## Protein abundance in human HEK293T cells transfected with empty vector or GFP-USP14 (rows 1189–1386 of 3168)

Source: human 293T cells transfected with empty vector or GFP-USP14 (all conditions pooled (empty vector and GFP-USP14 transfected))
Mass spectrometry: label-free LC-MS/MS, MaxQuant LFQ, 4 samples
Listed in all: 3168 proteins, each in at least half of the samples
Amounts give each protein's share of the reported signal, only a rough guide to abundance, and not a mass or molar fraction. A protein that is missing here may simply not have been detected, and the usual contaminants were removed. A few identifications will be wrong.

| Gene | Protein name | Abundance (%) | Seen in |
| --- | --- | --- | --- |
| STAU1 | Double-stranded RNA-binding protein Staufen homolog 1 | 0.011 | 4/4 |
| ATP5F1D | ATP synthase F(1) complex subunit delta, mitochondrial | 0.011 | 4/4 |
| ABCF2 | ATP-binding cassette sub-family F member 2 | 0.011 | 4/4 |
| SRSF10 | Serine/arginine-rich splicing factor 10 | 0.011 | 4/4 |
| PWP2 | Periodic tryptophan protein 2 homolog | 0.011 | 4/4 |
| LSM7 | U6 snRNA-associated Sm-like protein LSm7 | 0.011 | 4/4 |
| NDUFB10 | NADH dehydrogenase [ubiquinone] 1 beta subcomplex subunit 10 | 0.011 | 4/4 |
| GSR | Glutathione reductase, mitochondrial | 0.011 | 4/4 |
| SYMPK | Symplekin | 0.011 | 4/4 |
| TUBA1C | Tubulin alpha-1C chain | 0.011 | 4/4 |
| TOMM22 | Mitochondrial import receptor subunit TOM22 homolog | 0.011 | 4/4 |
| PITPNA | Phosphatidylinositol transfer protein alpha isoform | 0.011 | 4/4 |
| BOP1 | Ribosome biogenesis protein BOP1 | 0.011 | 4/4 |
| NUP107 | Nuclear pore complex protein Nup107 | 0.011 | 4/4 |
| PDS5A | Sister chromatid cohesion protein PDS5 homolog A | 0.011 | 4/4 |
| ANXA7 | Annexin A7 | 0.011 | 4/4 |
| PHF5A | PHD finger-like domain-containing protein 5A | 0.011 | 4/4 |
| NUP43 | Nucleoporin Nup43 | 0.011 | 4/4 |
| CHCHD2/CHCHD2P9 | Coiled-coil-helix-coiled-coil-helix domain-containing protein 2 | 0.011 | 4/4 |
| CDV3 | Protein CDV3 homolog | 0.011 | 4/4 |
| HDDC2 | 5'-deoxynucleotidase HDDC2 | 0.011 | 4/4 |
| IDH3G | Isocitrate dehydrogenase [NAD] subunit gamma, mitochondrial | 0.011 | 4/4 |
| DPY30 | Protein dpy-30 homolog | 0.011 | 4/4 |
| MAP1B | Microtubule-associated protein 1B | 0.011 | 4/4 |
| SEC63 | Translocation protein SEC63 homolog | 0.011 | 4/4 |
| ARMT1 | Damage-control phosphatase ARMT1 | 0.011 | 4/4 |
| NXF1 | Nuclear RNA export factor 1 | 0.011 | 4/4 |
| DBN1 | Drebrin | 0.011 | 4/4 |
| APEH | Acylamino-acid-releasing enzyme | 0.011 | 4/4 |
| SLIRP | SRA stem-loop-interacting RNA-binding protein, mitochondrial | 0.011 | 4/4 |
| UAP1 | UDP-N-acetylhexosamine pyrophosphorylase | 0.011 | 4/4 |
| HSPBP1 | Hsp70-binding protein 1 | 0.011 | 4/4 |
| NCSTN | Nicastrin | 0.011 | 4/4 |
| NAXE | NAD(P)H-hydrate epimerase | 0.011 | 4/4 |
| ZFR | Zinc finger RNA-binding protein | 0.011 | 4/4 |
| SCAMP3 | Secretory carrier-associated membrane protein 3 | 0.011 | 4/4 |
| CHTOP | Chromatin target of PRMT1 protein | 0.011 | 4/4 |
| HMGCS1 | Hydroxymethylglutaryl-CoA synthase, cytoplasmic | 0.011 | 4/4 |
| GRN | Progranulin | 0.011 | 4/4 |
| EXOSC10 | Exosome complex component 10 | 0.011 | 4/4 |
| LYPLA1 | Acyl-protein thioesterase 1 | 0.011 | 4/4 |
| PFDN5 | Prefoldin subunit 5 | 0.011 | 4/4 |
| AFDN | Afadin | 0.011 | 4/4 |
| TM9SF2 | Transmembrane 9 superfamily member 2 | 0.011 | 4/4 |
| ANXA11 | Annexin A11 | 0.011 | 4/4 |
| RANBP3 | Ran-binding protein 3 | 0.011 | 4/4 |
| SLC16A1 | Monocarboxylate transporter 1 | 0.011 | 4/4 |
| FKBP10 | Peptidyl-prolyl cis-trans isomerase FKBP10 | 0.011 | 4/4 |
| CHCHD3 | MICOS complex subunit MIC19 | 0.011 | 4/4 |
| SNRPB2 | U2 small nuclear ribonucleoprotein B'' | 0.011 | 4/4 |
| ACOT2 | Acyl-coenzyme A thioesterase 2, mitochondrial | 0.011 | 4/4 |
| NCAPH | Condensin complex subunit 2 | 0.011 | 4/4 |
| MRPS7 | Small ribosomal subunit protein uS7m | 0.011 | 4/4 |
| HMOX2 | Heme oxygenase 2 | 0.011 | 4/4 |
| EIF2A | Eukaryotic translation initiation factor 2A | 0.011 | 4/4 |
| NSFL1C | NSFL1 cofactor p47 | 0.011 | 4/4 |
| ACOT7 | Cytosolic acyl coenzyme A thioester hydrolase | 0.011 | 4/4 |
| GET3 | ATPase GET3 | 0.011 | 4/4 |
| NCKAP1 | Nck-associated protein 1 | 0.011 | 4/4 |
| DNAJB1 | DnaJ homolog subfamily B member 1 | 0.011 | 4/4 |
| PRPF31 | U4/U6 small nuclear ribonucleoprotein Prp31 | 0.011 | 4/4 |
| DDX47 | Probable ATP-dependent RNA helicase DDX47 | 0.011 | 4/4 |
| PFDN6 | Prefoldin subunit 6 | 0.011 | 4/4 |
| TMED2 | Transmembrane emp24 domain-containing protein 2 | 0.011 | 4/4 |
| NT5DC1 | 5'-nucleotidase domain-containing protein 1 | 0.011 | 4/4 |
| NOC3L | Nucleolar complex protein 3 homolog | 0.011 | 4/4 |
| NIPSNAP1 | Protein NipSnap homolog 1 | 0.011 | 4/4 |
| EEA1 | Early endosome antigen 1 | 0.01 | 4/4 |
| SSR1 | Translocon-associated protein subunit alpha | 0.01 | 4/4 |
| RALA | Ras-related protein Ral-A | 0.01 | 4/4 |
| RFC3 | Replication factor C subunit 3 | 0.01 | 4/4 |
| TMEM109 | Voltage-gated monoatomic cation channel TMEM109 | 0.01 | 3/4 |
| ATOX1 | Copper transport protein ATOX1 | 0.01 | 4/4 |
| NIP7 | 60S ribosome subunit biogenesis protein NIP7 homolog | 0.01 | 4/4 |
| ELP1 | Elongator complex protein 1 | 0.01 | 4/4 |
| CNOT1 | CCR4-NOT transcription complex subunit 1 | 0.01 | 4/4 |
| LAMTOR5 | Ragulator complex protein LAMTOR5 | 0.01 | 4/4 |
| MESD | LRP chaperone MESD | 0.01 | 4/4 |
| SLC38A2 | Sodium-coupled neutral amino acid symporter 2 | 0.01 | 4/4 |
| PGM3 | Phosphoacetylglucosamine mutase | 0.01 | 4/4 |
| ATP5PF | ATP synthase peripheral stalk subunit F6, mitochondrial | 0.01 | 4/4 |
| POLR2E | DNA-directed RNA polymerases I, II, and III subunit RPABC1 | 0.01 | 4/4 |
| CCDC124 | Coiled-coil domain-containing protein 124 | 0.01 | 4/4 |
| RAB9A | Ras-related protein Rab-9A | 0.01 | 4/4 |
| HINT2 | Adenosine 5'-monophosphoramidase HINT2 | 0.01 | 4/4 |
| IDH3B | Isocitrate dehydrogenase [NAD] subunit beta, mitochondrial | 0.01 | 4/4 |
| CTNNBL1 | Beta-catenin-like protein 1 | 0.01 | 4/4 |
| RAE1 | mRNA export factor RAE1 | 0.01 | 4/4 |
| MYO6 | Unconventional myosin-VI | 0.01 | 4/4 |
| COPG2 | Coatomer subunit gamma-2 | 0.01 | 4/4 |
| DPYSL2 | Dihydropyrimidinase-related protein 2 | 0.01 | 4/4 |
| NOC4L | Nucleolar complex protein 4 homolog | 0.01 | 4/4 |
| AMOT | Angiomotin | 0.01 | 4/4 |
| STK26 | Serine/threonine-protein kinase 26 | 0.01 | 4/4 |
| SLC7A1 | High affinity cationic amino acid transporter 1 | 0.01 | 4/4 |
| PEA15 | Astrocytic phosphoprotein PEA-15 | 0.01 | 4/4 |
| SNW1 | SNW domain-containing protein 1 | 0.01 | 4/4 |
| RPS6KA3 | Ribosomal protein S6 kinase alpha-3 | 0.01 | 4/4 |
| TIMM9 | Mitochondrial import inner membrane translocase subunit Tim9 | 0.01 | 4/4 |
| PMPCB | Mitochondrial-processing peptidase subunit beta | 0.01 | 4/4 |
| CPNE1 | Copine-1 | 0.01 | 4/4 |
| HK2 | Hexokinase-2 | 0.01 | 4/4 |
| LSM4 | U6 snRNA-associated Sm-like protein LSm4 | 0.01 | 4/4 |
| BLVRA | Biliverdin reductase A | 0.01 | 4/4 |
| TM9SF4 | Transmembrane 9 superfamily member 4 | 0.01 | 4/4 |
| DPYSL5 | Dihydropyrimidinase-related protein 5 | 0.01 | 4/4 |
| AP2M1 | AP-2 complex subunit mu | 0.01 | 4/4 |
| CSK | Tyrosine-protein kinase CSK | 0.01 | 4/4 |
| NUP160 | Nuclear pore complex protein Nup160 | 0.01 | 4/4 |
| LSM3 | U6 snRNA-associated Sm-like protein LSm3 | 0.01 | 4/4 |
| EXOSC7 | Exosome complex component RRP42 | 0.01 | 4/4 |
| REEP5 | Receptor expression-enhancing protein 5 | 0.01 | 4/4 |
| DDX27 | Probable ATP-dependent RNA helicase DDX27 | 0.0099 | 4/4 |
| AHNAK | Neuroblast differentiation-associated protein AHNAK | 0.0099 | 4/4 |
| SMARCE1 | SWI/SNF-related matrix-associated actin-dependent regulator of chromatin subfamily E member 1 | 0.0099 | 4/4 |
| SF3B6 | Splicing factor 3B subunit 6 | 0.0098 | 4/4 |
| TOR1AIP1 | Torsin-1A-interacting protein 1 | 0.0098 | 4/4 |
| IDI1 | Isopentenyl-diphosphate Delta-isomerase 1 | 0.0098 | 4/4 |
| LAMP1 | Lysosome-associated membrane glycoprotein 1 | 0.0098 | 4/4 |
| VAMP7 | Vesicle-associated membrane protein 7 | 0.0098 | 4/4 |
| PIN4 | Peptidyl-prolyl cis-trans isomerase NIMA-interacting 4 | 0.0098 | 4/4 |
| TXNRD2 | Thioredoxin reductase 2, mitochondrial | 0.0097 | 4/4 |
| SORD | Sorbitol dehydrogenase | 0.0097 | 4/4 |
| TUBG1/TUBG2 | Tubulin gamma-1 chain | 0.0097 | 4/4 |
| VAPB | Vesicle-associated membrane protein-associated protein B/C | 0.0097 | 4/4 |
| TCEA1 | Transcription elongation factor A protein 1 | 0.0096 | 4/4 |
| AIP | AH receptor-interacting protein | 0.0096 | 4/4 |
| MPI | Mannose-6-phosphate isomerase | 0.0096 | 4/4 |
| LBR | Delta(14)-sterol reductase LBR | 0.0096 | 3/4 |
| LAMTOR1 | Ragulator complex protein LAMTOR1 | 0.0096 | 4/4 |
| CHMP4B | Charged multivesicular body protein 4b | 0.0096 | 4/4 |
| CDC73 | Parafibromin | 0.0096 | 4/4 |
| PLIN3 | Perilipin-3 | 0.0096 | 4/4 |
| RAVER1 | Ribonucleoprotein PTB-binding 1 | 0.0096 | 4/4 |
| PPP6C | Serine/threonine-protein phosphatase 6 catalytic subunit | 0.0095 | 4/4 |
| CLPP | ATP-dependent Clp protease proteolytic subunit, mitochondrial | 0.0095 | 4/4 |
| NHP2 | H/ACA ribonucleoprotein complex subunit 2 | 0.0095 | 4/4 |
| COPS5 | COP9 signalosome complex subunit 5 | 0.0095 | 4/4 |
| RTN3 | Reticulon-3 | 0.0095 | 3/4 |
| CPSF7 | Cleavage and polyadenylation specificity factor subunit 7 | 0.0095 | 4/4 |
| TACO1 | Translational activator of cytochrome c oxidase 1 | 0.0094 | 4/4 |
| RDH11 | Retinol dehydrogenase 11 | 0.0094 | 4/4 |
| MPHOSPH10 | U3 small nucleolar ribonucleoprotein protein MPP10 | 0.0094 | 4/4 |
| MIX23 | Protein MIX23 | 0.0094 | 4/4 |
| UBXN1 | UBX domain-containing protein 1 | 0.0094 | 4/4 |
| BCCIP | BRCA2 and CDKN1A-interacting protein | 0.0094 | 4/4 |
| TIMM50 | Mitochondrial import inner membrane translocase subunit TIM50 | 0.0094 | 4/4 |
| TRA2A | Transformer-2 protein homolog alpha | 0.0093 | 4/4 |
| PAPSS1 | Bifunctional 3'-phosphoadenosine 5'-phosphosulfate synthase 1 | 0.0093 | 4/4 |
| UTP18 | U3 small nucleolar RNA-associated protein 18 homolog | 0.0093 | 4/4 |
| NUP62 | Nuclear pore glycoprotein p62 | 0.0093 | 4/4 |
| CUL3 | Cullin-3 | 0.0093 | 4/4 |
| M6PR | Cation-dependent mannose-6-phosphate receptor | 0.0093 | 4/4 |
| MIPEP | Mitochondrial intermediate peptidase | 0.0093 | 3/4 |
| BYSL | Bystin | 0.0093 | 4/4 |
| ZYX | Zyxin | 0.0093 | 4/4 |
| SART1 | U4/U6.U5 tri-snRNP-associated protein 1 | 0.0093 | 4/4 |
| DHCR24 | Delta(24)-sterol reductase | 0.0093 | 4/4 |
| MRPL37 | Large ribosomal subunit protein mL37 | 0.0093 | 4/4 |
| TRIP13 | Pachytene checkpoint protein 2 homolog | 0.0093 | 4/4 |
| KLC1 | Kinesin light chain 1 | 0.0093 | 4/4 |
| RNF2 | E3 ubiquitin-protein ligase RING2 | 0.0092 | 4/4 |
| H1-0 | Histone H1.0 | 0.0092 | 4/4 |
| RPL39P5/RPL39 | Putative ribosomal protein eL39-like 5 | 0.0092 | 2/4 |
| WDR75 | WD repeat-containing protein 75 | 0.0092 | 4/4 |
| LRRC40 | Leucine-rich repeat-containing protein 40 | 0.0092 | 4/4 |
| ATP5MG | ATP synthase F(0) complex subunit g, mitochondrial | 0.0092 | 4/4 |
| PRKACB | cAMP-dependent protein kinase catalytic subunit beta | 0.0092 | 4/4 |
| GSS | Glutathione synthetase | 0.0092 | 4/4 |
| SNX12 | Sorting nexin-12 | 0.0091 | 4/4 |
| AP3B1 | AP-3 complex subunit beta-1 | 0.0091 | 4/4 |
| PSMB7 | Proteasome subunit beta type-7 | 0.0091 | 4/4 |
| SMS | Spermine synthase | 0.0091 | 4/4 |
| DDX56 | Probable ATP-dependent RNA helicase DDX56 | 0.0091 | 4/4 |
| MTDH | Protein LYRIC | 0.0091 | 4/4 |
| KIF11 | Kinesin-like protein KIF11 | 0.0091 | 4/4 |
| CYRIB | CYFIP-related Rac1 interactor B | 0.0091 | 4/4 |
| PBDC1 | Protein PBDC1 | 0.0091 | 4/4 |
| OSBP | Oxysterol-binding protein 1 | 0.009 | 4/4 |
| HDHD5 | Haloacid dehalogenase-like hydrolase domain-containing 5 | 0.009 | 4/4 |
| HMBS | Porphobilinogen deaminase | 0.009 | 4/4 |
| PUM1 | Pumilio homolog 1 | 0.009 | 4/4 |
| CLNS1A | Methylosome subunit pICln | 0.0089 | 4/4 |
| SPCS2 | Signal peptidase complex subunit 2 | 0.0089 | 4/4 |
| PDAP1 | 28 kDa heat- and acid-stable phosphoprotein | 0.0089 | 4/4 |
| KPNA4 | Importin subunit alpha-3 | 0.0089 | 4/4 |
| SRPK1 | SRSF protein kinase 1 | 0.0089 | 4/4 |
| SF3B4 | Splicing factor 3B subunit 4 | 0.0089 | 4/4 |
| LRRC47 | Leucine-rich repeat-containing protein 47 | 0.0089 | 4/4 |
| BAG2 | BAG family molecular chaperone regulator 2 | 0.0089 | 4/4 |
| KIFBP | KIF-binding protein | 0.0088 | 4/4 |
| UGP2 | UTP--glucose-1-phosphate uridylyltransferase | 0.0088 | 4/4 |
| STAT1 | Signal transducer and activator of transcription 1-alpha/beta | 0.0088 | 4/4 |
| PRP4K | Serine/threonine-protein kinase PRP4 homolog | 0.0088 | 4/4 |
| MBD3 | Methyl-CpG-binding domain protein 3 | 0.0088 | 4/4 |
| CNP | 2',3'-cyclic-nucleotide 3'-phosphodiesterase | 0.0088 | 4/4 |
| SART3 | Spliceosome associated factor 3, U4/U6 recycling protein | 0.0088 | 4/4 |
| ATP6V1G1 | V-type proton ATPase subunit G 1 | 0.0088 | 4/4 |